**Fcsk (Fucose kinase), Rattus norvegicus [A0A0G2JVI4]**

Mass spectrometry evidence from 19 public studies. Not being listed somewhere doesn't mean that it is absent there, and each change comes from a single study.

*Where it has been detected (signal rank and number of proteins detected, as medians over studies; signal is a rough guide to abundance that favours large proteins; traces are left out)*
- PC12 cells: rank 890 of 3900 (1 study)
- spinal cord: rank 2300 of 6700 (2 studies, 1800 to 2800)
- prostate: rank 2000 of 3900 (1 study)
- testis: rank 2600 of 5600 (1 study)
- frontal cortex: rank 3000 of 5800 (2 studies, 1500 to 4400)
- neurointermediate lobe of pituitary: rank 3400 of 7000 (1 study)
- submandibular gland: rank 3000 of 4700 (1 study)
- liver: rank 3500 of 5900 (2 studies, 2100 to 4900)
- hippocampus: rank 4100 of 8000 (3 studies, 2900 to 5000)
- kidney: rank 4500 of 7600 (2 studies, 4400 to 4600)
- cultured neuronal cells: rank 4300 of 6300 (1 study)
- heart primordium: rank 5000 of 7200 (1 study)
- INS-1E cells: rank 6400 of 10000 (1 study)

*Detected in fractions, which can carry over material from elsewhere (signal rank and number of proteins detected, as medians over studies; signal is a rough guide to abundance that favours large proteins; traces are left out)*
- brain, synaptic vesicles: rank 660 of 3200 (1 study)

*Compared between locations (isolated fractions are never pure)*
- Rattus norvegicus INS-1E cells | cytoplasm vs total lysate | 2.3× higher (n=3)
- Rattus norvegicus | testis vs kidney | 2.5× higher (n=4)